# htrA – PROTEASE DO in Helicobacter pylori [Q9ZM18]

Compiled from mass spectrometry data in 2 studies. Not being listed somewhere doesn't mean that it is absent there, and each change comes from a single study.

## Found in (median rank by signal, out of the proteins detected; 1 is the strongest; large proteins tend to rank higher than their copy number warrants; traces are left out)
  cultured cells: rank 150 of 1900 (2 studies, 140 to 170)

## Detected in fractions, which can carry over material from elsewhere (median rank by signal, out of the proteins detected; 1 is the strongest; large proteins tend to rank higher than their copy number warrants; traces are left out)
  cultured cells, shaving supernatant: rank 130 of 800 (1 study)

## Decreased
  trypsin shaving vs no trypsin, 20 min, unfixed cells — shaving supernatant of live Helicobacter pylori strain J99 cells — 2.2x (n=4)
  trypsin shaving vs no trypsin, 30 min, unfixed cells — shaving supernatant of live Helicobacter pylori strain J99 cells — 2.7x (n=4)